EGM_18359, Leucine-rich repeat protein SHOC-2 in Macaca fascicularis

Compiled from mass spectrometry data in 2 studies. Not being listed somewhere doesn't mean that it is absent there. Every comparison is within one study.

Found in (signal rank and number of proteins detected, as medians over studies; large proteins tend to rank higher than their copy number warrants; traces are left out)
  spinal cord — no. 1200 of 5200 (1 study)
  liver — no. 1400 of 4300 (1 study)
  cerebral cortex — no. 1900 of 5300 (1 study)